**Pseudomonas putida PP_0956, Phosphatase, YrbI family**

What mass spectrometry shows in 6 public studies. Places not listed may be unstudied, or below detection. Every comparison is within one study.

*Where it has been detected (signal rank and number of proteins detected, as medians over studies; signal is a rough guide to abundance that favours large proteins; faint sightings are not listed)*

* cultured cells: #760 of 1900 (6 studies, 580 to 940)

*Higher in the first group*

* Pseudomonas putida KT2440 engineered strain 2595 | 24 h vs 8 h in tubes | 1.5-fold (n=3)

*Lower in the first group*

* Pseudomonas putida KT2440 engineered strain 2595 | 48 h vs 8 h in deepwell plates | 2.3-fold (n=3)
* genome-reduced Pseudomonas putida KT2440 SEM1.4 cells grown on acetate minimal medium | acetate-evolved clone vs parental strain, both grown in 100 mM acetate | 2.4-fold (n=4)